# Xenopus laevis aldoc.L (Fructose-bisphosphate aldolase)

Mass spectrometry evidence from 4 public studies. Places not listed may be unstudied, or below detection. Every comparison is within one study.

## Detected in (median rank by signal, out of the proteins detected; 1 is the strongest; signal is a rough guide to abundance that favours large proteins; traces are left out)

* animal cap blastomeres  #18 of 740 (1 study)
* oocytes  #91 of 5100 (1 study)
* D11 blastomere  #130 of 430 (1 study)

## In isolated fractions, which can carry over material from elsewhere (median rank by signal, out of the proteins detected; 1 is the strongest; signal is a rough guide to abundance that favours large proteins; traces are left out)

* D11 blastomere, aspirated subcellular portion  #73 of 1200 (1 study)
* egg extract, sucrose gradient fraction  #120 of 2000 (1 study)